# cirbpa (Cold-inducible RNA-binding protein A) in Danio rerio [Q566W6]

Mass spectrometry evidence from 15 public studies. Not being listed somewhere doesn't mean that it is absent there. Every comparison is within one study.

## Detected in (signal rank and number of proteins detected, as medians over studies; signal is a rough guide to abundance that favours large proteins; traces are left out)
endothelial cells	no. 37 of 2000 (1 study)
larval trunk	no. 78 of 5700 (1 study)
PAC2 cells	no. 110 of 6400 (1 study)
telencephalon	no. 54 of 700 (1 study)
tectum and habenula	no. 69 of 720 (1 study)
liver	no. 420 of 5200 (1 study)
eye	no. 240 of 1700 (2 studies, 170 to 310)
medulla oblongata	no. 150 of 580 (1 study)
testis	no. 240 of 1100 (1 study)
embryo	no. 490 of 1500 (3 studies, 160 to 590)
heart atrium	no. 400 of 830 (1 study)
heart	no. 670 of 1200 (1 study)
sperm	no. 2700 of 4700 (1 study)

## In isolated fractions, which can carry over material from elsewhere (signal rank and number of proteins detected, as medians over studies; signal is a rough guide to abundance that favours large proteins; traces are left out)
lens, cortex	no. 270 of 1600 (1 study)
lens, nucleus	no. 350 of 1500 (1 study)